Glycine max GLYMA_01G245700, J domain-containing protein

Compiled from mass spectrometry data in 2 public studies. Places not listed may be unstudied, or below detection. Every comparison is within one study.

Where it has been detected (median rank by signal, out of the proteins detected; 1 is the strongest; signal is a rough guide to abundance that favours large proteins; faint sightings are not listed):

* leaf | rank 1700 of 7200 (1 study)
* root | rank 2600 of 5500 (1 study)

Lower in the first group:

* roots including hypocotyl of 4-day-old soybean seedlings, flooding-tolerant mutant line; flooding (2 days) vs non-flooded, in mutant line: 1.6-fold (n=3)